Title: Translation machinery-associated protein 7 (tma7), Danio rerio

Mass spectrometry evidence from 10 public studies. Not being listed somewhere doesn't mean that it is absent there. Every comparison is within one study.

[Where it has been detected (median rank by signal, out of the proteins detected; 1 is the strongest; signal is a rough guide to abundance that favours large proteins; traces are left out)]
• embryo | no. 620 of 5700 (2 studies, 610 to 630)
• brain | no. 370 of 800 (1 study)
• liver | no. 1300 of 5200 (1 study)
• testis | no. 610 of 1100 (1 study)
• sperm | no. 1400 of 4700 (1 study)
• atrium | no. 1700 of 5300 (1 study)
• larval trunk | no. 1900 of 5700 (1 study)
• ventricle | no. 1900 of 5000 (1 study)
• larva | no. 2100 of 6000 (1 study)
• PAC2 cells | no. 2700 of 6400 (1 study)

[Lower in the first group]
• day 28 (late stationary phase) vs day 4 (early exponential phase) — zebrafish PAC2 embryonic cell line cultured cells — 2.8-fold (n=3)
• day 18 (early stationary phase) vs day 7 (mid-exponential phase) — zebrafish PAC2 embryonic cell line cultured cells — 2.2-fold (n=3)